Title: Kif15 – Kinesin-like protein KIF15 in Mus musculus

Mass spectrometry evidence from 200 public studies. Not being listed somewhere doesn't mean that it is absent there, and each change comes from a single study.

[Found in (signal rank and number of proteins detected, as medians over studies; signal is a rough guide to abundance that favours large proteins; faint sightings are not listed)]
- B cells  #160 of 7500 (1 study)
- E0771 cells  #340 of 6000 (1 study)
- ML-1 cells  #390 of 7000 (1 study)
- MH22a cells  #370 of 6300 (1 study)
- lymph node T cells  #430 of 7000 (1 study)
- B16-F10 cells  #470 of 7400 (1 study)
- blood progenitor cells  #520 of 8300 (1 study)
- Th2 cells  #550 of 7200 (2 studies, 470 to 620)
- embryo head  #600 of 7400 (1 study)
- posterior presomitic mesoderm  #680 of 7400 (1 study)
- somites  #720 of 7500 (1 study)
- anterior presomitic mesoderm  #720 of 7500 (1 study)
- spermatocytes  #800 of 7000 (1 study)
- Th17 cells  #760 of 6000 (1 study)
- J774A.1 cells (Mus musculus with Mycobacterium smegmatis)  #200 of 390 (1 study)
- head  #830 of 5800 (1 study)
- cytotoxic T cells  #940 of 6600 (5 studies, 630 to 1100)
- embryo  #1000 of 5700 (1 study)
- activated splenocytes  #1000 of 5000 (1 study)
- T cells  #1200 of 6800 (2 studies, 870 to 1600)
- Ba/F3 cells  #1100 of 4900 (3 studies, 900 to 1300)
- neocortex  #1100 of 5100 (1 study)
- B16 cells  #1300 of 5600 (1 study)
- spermatogonia  #1400 of 5900 (2 studies, 1100 to 1600)
- CGR8 cells  #1400 of 6000 (1 study)
- testis  #1600 of 7200 (5 studies, 1100 to 2700)
- spinal cord neural stem cells  #1400 of 5400 (1 study)
- pre-B cells  #1100 of 3100 (1 study)
- femur  #1600 of 6200 (1 study)
- CD8+ T cells  #1700 of 6700 (12 studies, middle half 1300 to 2100)
- T-cell blasts  #1300 of 4100 (1 study)
- reticulocytes  #950 of 2000 (1 study)
- neuroblastoma tumor  #2000 of 8200 (2 studies, 500 to 3400)
- MutuDC cells  #1800 of 6400 (1 study)
- embryonic stem cells  #1600 of 5000 (23 studies, middle half 1400 to 2300)
- muscle satellite cells  #1100 of 2700 (1 study)
- bone marrow  #1800 of 6200 (3 studies, 1500 to 1900)
- AML cells  #1700 of 5600 (1 study)
- urine  #1000 of 2000 (1 study)
- forearm bone  #1900 of 6400 (1 study)
- pelvis  #1800 of 6100 (1 study)
- bone marrow pro/pre-B cells  #1500 of 4200 (1 study)
- N9 microglia  #2000 of 6300 (1 study)
- bone marrow inflammatory monocytes  #2000 of 6700 (1 study)
- induced regulatory T cells  #1600 of 3800 (1 study)
- CD4+ T cells  #2200 of 7100 (5 studies, 1100 to 4400)
- Hepa 1-6 cells  #2300 of 7800 (1 study)
- pluripotent stem cells  #2200 of 7000 (1 study)
- Hoxb8 progenitor cells  #1900 of 4800 (1 study)
- retinal progenitor cells  #1900 of 4700 (1 study)
- gastruloids  #2000 of 5000 (1 study)
- CLU177 cells  #1800 of 4100 (1 study)
- preCFU-E bone marrow progenitors  #1900 of 4400 (1 study)
- immortalized macrophages  #2100 of 4900 (1 study)
- embryonic fibroblasts  #2400 of 6500 (18 studies, middle half 1700 to 3500)
- round spermatids  #2300 of 6100 (2 studies, 1200 to 3500)
- activated T cells  #1400 of 2300 (1 study)
- calvaria  #2000 of 4600 (1 study)
- neural stem cells  #1900 of 4000 (3 studies, 1100 to 2700)
- hematopoietic progenitor cells  #2500 of 6600 (1 study)
- γδT17 cells  #2500 of 6100 (1 study)
- activated CD4+ T cells  #2200 of 4600 (2 studies, 1900 to 2500)
- bone marrow monocytes  #2100 of 4100 (1 study)
- Hoxb8-FL cells  #1700 of 2600 (1 study)
- bone marrow neutrophils  #1900 of 3400 (1 study)
- NIH-3T3 cells  #2700 of 6200 (4 studies, 1800 to 3000)
- mini-oocytes  #2700 of 6000 (1 study)
- cortical neurons (Mus musculus with West Nile virus)  #2400 of 4800 (1 study)
- lineage-negative bone marrow cells  #2200 of 4000 (1 study)
- immortalized bone marrow-derived macrophages  #2400 of 4800 (4 studies, 1800 to 3300)
- bEnd.3 cells  #2700 of 5600 (1 study)
- LLC cells  #2700 of 5500 (1 study)
- lung adenocarcinoma cells  #2800 of 5500 (1 study)
- colon  #3800 of 9400 (2 studies, 2600 to 4900)
- RAW264.7 cells  #2800 of 5100 (4 studies, 460 to 3100)
- spleen  #3400 of 7500 (7 studies, 550 to 5400)
- colon epithelial cells  #3100 of 6200 (2 studies, 3000 to 3200)
- J774A.1 cells  #3000 of 5900 (1 study)
- Pfa1 cells  #2500 of 4100 (1 study)
- NSC-34 cells  #3200 of 6300 (1 study)
- cortical astrocytes  #3300 of 6500 (1 study)
- BV-2 cells  #3200 of 6200 (3 studies, 1200 to 4700)
- spinal cord stem cell cultures  #3600 of 7700 (1 study)
- heart  #2900 of 4800 (2 studies, 2200 to 3500)
- cortical GFP-negative cells  #2800 of 4700 (1 study)
- IMG microglial cells  #3700 of 7700 (2 studies, 3400 to 3900)
- C2C12 cells  #3600 of 7200 (1 study)
- MEF cells  #3000 of 5100 (1 study)
- thymus  #3700 of 7800 (3 studies, 1700 to 4100)
- BMA3.1A7 cells  #3200 of 5500 (1 study)
- lung  #4200 of 9400 (2 studies, 4000 to 4300)
- preMegE bone marrow progenitors  #2900 of 4200 (1 study)
- fibroblasts  #3700 of 6400 (2 studies, 2800 to 4500)
- cortical neurons  #3200 of 4900 (1 study)
- embryonic cerebral cortex  #3400 of 5300 (1 study)
- pancreatic epithelial cells  #3400 of 5400 (1 study)
- small intestine  #3300 of 5200 (1 study)
- mast cells  #3800 of 6600 (1 study)
- intestinal organoids  #3200 of 4600 (1 study)
- mIMCD3 cells  #3500 of 5400 (1 study)
- muscle stem cells  #4000 of 6900 (1 study)
- lung fibroblasts  #4400 of 7100 (1 study)
- tenocytes  #4200 of 6200 (1 study)
- large intestine  #4800 of 7300 (1 study)
- MIN6 cells  #5100 of 8300 (1 study)
- hepatoma cells  #5200 of 8600 (1 study)
- ovary  #5300 of 7900 (1 study)
- spinal cord macrophages  #5800 of 8400 (1 study)

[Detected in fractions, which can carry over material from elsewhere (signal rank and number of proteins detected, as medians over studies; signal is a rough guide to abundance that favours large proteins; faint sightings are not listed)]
- mesothelial cells, cytosol  #430 of 4200 (1 study)
- T-cell blasts, T-cell immunological synaptosomes  #940 of 3300 (1 study)
- pancreas, soluble fraction  #1200 of 4000 (1 study)
- mesothelial cells, membranes  #1600 of 6000 (1 study)
- bone marrow, cytoplasm  #1900 of 8000 (1 study)

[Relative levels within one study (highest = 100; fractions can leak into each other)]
- bone marrow 100, spleen 91, small intestine 54, large intestine 38
- fractions of neural stem cells: cytosol 100, whole 78, nucleus 29

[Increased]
- mouse oocytes and preimplantation embryos; 8-cell embryo vs 4-cell embryo: quantified only in 8-cell (n=3)
- CD19+ B cells sorted from lymph nodes of adult C57BL/6 mice; LPS and IL-4 (24 h) vs naive: quantified only in LPS + IL-4 (n=3)
- B cells purified from lymph nodes of adult C57BL/6 mice; anti-CD40 (40 h) vs naive: quantified only in CD40 (n=3)
- B cells purified from lymph nodes of adult C57BL/6 mice; anti-CD40 + IL-4 (40 h) vs naive: quantified only in CD40 + IL-4 (n=3)
- B cells purified from lymph nodes of adult C57BL/6 mice; anti-IgM (40 h) vs naive: quantified only in IgM (n=3)
- B cells purified from lymph nodes of adult C57BL/6 mice; anti-IgM + anti-CD40 (40 h) vs naive: quantified only in IgM + CD40 (n=3); this study has 2 more such comparisons
- flow-sorted bone marrow neutrophils of adult mice; Candida albicans infection (5 days) vs PBS injection: 8.8-fold (n=3)
- CD8+ T cells from wild-type mice; CD3/CD28 stimulation for 48 h vs not stimulated, Foxk1 knockout: quantified only in KO 48 h (n=4)
- decellularized extracellular matrix of colon from mice; DSS colitis day 10 vs healthy: 4.3-fold (n=5)
- immortalized mouse macrophages with CRISPR MARCKS knockout; LPS (6 h) vs untreated, in MARCKS knockout cells: 1.6-fold (n=3)
- immortalized mouse macrophages with CRISPR MARCKS knockout; LPS (24 h) vs untreated, in MARCKS knockout cells: 1.7-fold (n=3)
- intestinal epithelial cells isolated from the colon of mice; wild-type Citrobacter rodentium infection vs uninfected: 1.4-fold (n=2)
- flow-sorted splenic CD4+ T cells from Plasmodium chabaudi-infected mice at day 6 of infection; activated (CD11a-positive) vs control (CD11a-negative) CD4+ T cells, in P2rx7 knockout mice: quantified only in P2rx7-/- activated (n=3)

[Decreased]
- splenic B cells from Cd23-cre mice activated for 24 h on CD40L-expressing feeder cells with IL-4; Eif4a1 knockout vs wild type: 3.2-fold (n=3)
- splenic follicular B cells from mice, sorted and activated in culture with anti-IgM and IL-4 for 24 h; Myc knockout vs control: 6-fold (n=3)
- primary B cells from mouse lymph nodes, activated in culture; rapamycin vs no rapamycin, both with anti-IgM + anti-CD40 + IL-4: 34-fold (n=3)
- mouse Ba/F3 cells expressing FLT3-ITD with the insertion in the juxtamembrane domain; quizartinib (24 h) vs untreated: 2.8-fold (n=4)
- mouse Ba/F3 cells expressing FLT3-ITD with the insertion in the tyrosine kinase domain; quizartinib (24 h) vs untreated: 1.8-fold (n=4)
- membrane fraction of bone marrow cells from INR leukemic mice co-cultured with bone marrow endothelial cells; Compound 27 Elovl1 inhibitor (7 days) vs vehicle: 2.1-fold (n=3)
- primary CD4+ T cells from mice transduced with an empty vector; CD3/CD28 activation for 24 h vs non-stimulated, empty vector: 1.5-fold (n=4)
- CD8+ T cells from wild-type mice; Foxk1 knockout vs wild type, CD3/CD28 stimulation for 24 h: 1.5-fold (n=4)
- mouse embryonic fibroblasts and early iPSC colonies during reprogramming with Yamanaka factors; CYLD-deficient vs wild-type, day 3 of reprogramming: 1.8-fold (n=3)
- mouse E14Tg2a embryonic stem cells; 2iL to serum/LIF for 1 day vs 2iL: 1.7-fold (n=3)
- mouse EPP2 pancreatic cancer cells with doxycycline-induced Cas9; Ctu1 knockout vs control, both with 50 nM rapamycin: 1.9-fold (n=5)
- mouse EPP2 pancreatic cancer cells with doxycycline-induced Cas9; Elp3 knockout vs control, both with 50 nM rapamycin: 2.1-fold (n=5)
- mouse EPP2 pancreatic cancer cells with doxycycline-induced Cas9; 50 nM rapamycin (40 h) vs DMSO in Ctu1 knockout cells: 1.8-fold (n=5)
- mouse EPP2 pancreatic cancer cells with doxycycline-induced Cas9; 50 nM rapamycin (40 h) vs DMSO in Elp3 knockout cells: 1.6-fold (n=5)
- neutrophils differentiated from mouse Hoxb8 cells for 4 days vs mouse Hoxb8 cell-derived progenitors, before differentiation; day 4 neutrophils vs day 0 progenitors, control cells: 2.3-fold (n=3)
- immortalized bone-marrow-derived macrophages from mice; Pam3CSK4 (100 ng/mL, 6 h) vs untreated: 1.7-fold (n=3)
- mini-gut organoids grown from mouse Lgr5+ intestinal stem cells in Matrigel; differentiated enterocyte-like state (Wnt inhibition with IWP-2) vs crypt-like state (Wnt stimulation with CHIR99021): 2.9-fold (n=3)
- mini-gut organoids grown in Matrigel from mouse Lgr5+ intestinal stem cells; differentiated (Wnt inhibition, IWP-2) vs crypt-like (Wnt stimulation, CHIR99021): 3.1-fold (n=3)
- J774.2 mouse macrophage cells; Mycobacterium tuberculosis infection (MOI 5, 24 h) vs uninfected: 1.9-fold (n=3)
- Slc33a1 knockout KPK mouse lung cancer cells; Slc33a1 knockout with empty vector vs Slc33a1 cDNA add-back: 1.3-fold (n=3)
- quiescent primary lung fibroblasts from mice, grown to confluence in culture; 450 mOsm/l medium vs 350 mOsm/l control, both at 37 °C: 2.9-fold (n=2)
- macrophages differentiated in culture from mouse Hoxb8 progenitors with M-CSF; LPS (100 ng/ml, 24 h) vs untrained: 9.4-fold (n=4)
- macrophages differentiated in culture from mouse Hoxb8 progenitors with M-CSF; poly(I:C) (10 µg/ml, 24 h) vs untrained: 2.6-fold (n=4)
- cultured primary mouse mast cells; IL-4 vs untreated: 1.9-fold (n=4)
- cultured primary mouse mast cells; IgE and IL-4 vs untreated: 3-fold (n=4)
- cultured primary mouse mast cells; IgE and IL-33 vs untreated: 1.9-fold (n=4)
- cultured primary mouse mast cells; IL-4 and IL-33 vs untreated: 1.8-fold (n=4)
- cultured primary mouse mast cells; IgE, IL-4 and IL-33 vs untreated: 2.9-fold (n=4)
- mouse embryonic fibroblast (MEF) cells; osmotic stress (sucrose 450 mosm/L, 24 h) vs control medium, both mock transfected: 3.1-fold (n=5)
- mouse embryonic fibroblast (MEF) cells; osmotic stress (sucrose 450 mosm/L, 24 h) vs control medium, both Bpgm knockdown: 2-fold (n=5)
- neocortex lysate of CD-1 mice; E15.5 vs E14: 5.3-fold (n=3)
- mouse NIH/3T3 fibroblasts; cycloheximide vs control: 3.1-fold (n=4)
- RAW264.7-Dox-Cas9 mouse macrophage cells with Cas9 induced by doxycycline; LPS vs untreated, in ROSA control knockout cells: 1.5-fold (n=3)
- spleen of C57BL/6J mice; 4 weeks vs 1 week of age: 2.4-fold (n=10)
- spleen of C57BL/6J mice; 8 weeks vs 4 weeks of age: 2.2-fold (n=10)
- splenic B cells from adult C57BL/6J mice; fluvastatin pre-treatment vs none, both LPS + IL-4 in normal medium: 2.4-fold (n=4)

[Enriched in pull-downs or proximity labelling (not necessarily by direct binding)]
- nucleic acid affinity pull-downs from lysates of mouse RAW 264.7 macrophages; 5' triphosphate ssRNA vs 5' hydroxyl ssRNA: quantified only in ssRNA-PPP (n=4)

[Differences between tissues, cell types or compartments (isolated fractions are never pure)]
- Mus musculus bone marrow monocytes; CD11b-high vs CD11b-low precursors, both from control mice: 2.3-fold lower (n=4)
- Mus musculus; GFP-positive interneurons vs GFP-negative cells, both sham: 1.8-fold higher (n=6)
- FACS-sorted cells from mouse embryonic stem cell-derived gastruloids; BFP-positive vs reporter-negative cells: 1.5-fold lower (n=3)
- mouse neural stem cells; nucleus vs whole cell input: 2.6-fold lower (n=4)
- mouse neural stem cells; nucleus vs cytosol: 3.4-fold lower (n=4)
- Mus musculus; preCFU-E vs preMegE, both wild type: 2.6-fold higher (n=3)
- Mus musculus T-cell blasts; TIS vs parental cell lysate: 2.7-fold higher (n=3)
- Mus musculus T-cell blasts; exosomes vs parental cell lysate: 2-fold lower (n=3)
- Mus musculus; thymus vs spleen: quantified only in thymus (n=3)

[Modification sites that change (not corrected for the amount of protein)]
- S1141 phosphorylation (Q6P9L6): mouse Ba/F3 pro-B cells expressing JAK2; EPO vs untreated, wild-type JAK2: quantified only in WT EPO (n=4)
- S1141 phosphorylation (Q6P9L6): mouse Ba/F3 pro-B cells expressing JAK2; ruxolitinib and EPO vs EPO alone, wild-type JAK2: quantified only in WT EPO (n=4)
- S1141 phosphorylation (Q6P9L6): mouse embryonic stem cells (E14TG2a) differentiated towards epiblast-like cells; 30 min of epiblast-like cell induction vs untreated: quantified only in 30 min (n=4)
- S568 phosphorylation (Q6P9L6): mouse Ba/F3 pro-B cells expressing JAK2; JAK2 V617F vs wild-type JAK2, both untreated: 1.9-fold higher (n=4)
- S568 phosphorylation (Q6P9L6): mouse Ba/F3 pro-B cells expressing JAK2; EPO vs untreated, wild-type JAK2: 2.4-fold higher (n=4)
- S568 phosphorylation (Q6P9L6): mouse Ba/F3 pro-B cells expressing JAK2; ruxolitinib and EPO vs EPO alone, wild-type JAK2: 2.5-fold lower (n=4)
- S568 phosphorylation (Q6P9L6): ULK1/ULK2 double knockout mouse embryonic fibroblasts; HBSS starvation (1 h) vs fed DMEM, in ULK1-re-expressing cells: 2.1-fold higher (n=5)
- S677 phosphorylation (Q6P9L6): mouse mammary tumour cells with a conditional p38a (Mapk14) allele, SILAC-labelled cultures, phosphopeptide-enriched; p38a deletion (4-hydroxytamoxifen) vs ethanol vehicle: 1.6-fold lower (n=7)
- T1144 phosphorylation (Q6P9L6): mouse Ba/F3 pro-B cells expressing JAK2; ruxolitinib and EPO vs EPO alone, wild-type JAK2: quantified only in WT EPO (n=4)
- T1144 phosphorylation (Q6P9L6): mouse Ba/F3 pro-B cells expressing JAK2 V617F; MEK inhibitor vs DMSO: 3.8-fold lower (n=4)
- T1144 phosphorylation (Q6P9L6): mouse Ba/F3 pro-B cells expressing JAK2 V617F; Ybx1 shRNA knockdown vs non-targeting shRNA: 1.8-fold lower (n=4)
- T1144 phosphorylation (Q6P9L6): mouse Ba/F3 cells expressing FLT3-ITD with the insertion in the juxtamembrane domain; quizartinib (1.5 h) vs untreated: 2.6-fold lower (n=4)
- T1144 phosphorylation (Q6P9L6): mouse Ba/F3 cells expressing FLT3-ITD with the insertion in the juxtamembrane domain; quizartinib (24 h) vs untreated: 4.1-fold lower (n=4)
- T1144 phosphorylation (Q6P9L6): mouse Ba/F3 cells expressing FLT3-ITD with the insertion in the tyrosine kinase domain; quizartinib (24 h) vs untreated: 6.9-fold lower (n=4)
- T1144 phosphorylation (Q6P9L6): mouse embryonic stem cells (E14TG2a) differentiated towards epiblast-like cells; 30 min of epiblast-like cell induction vs untreated: 17-fold higher (n=4)
- T1144 phosphorylation (Q6P9L6): mouse embryonic stem cells (E14TG2a) differentiated towards epiblast-like cells; 1 h of epiblast-like cell induction vs untreated: 14-fold higher (n=4)
- T1144 phosphorylation (Q6P9L6): mouse embryonic stem cells (E14TG2a) differentiated towards epiblast-like cells; 72 h of epiblast-like cell induction vs untreated: 2.4-fold higher (n=4)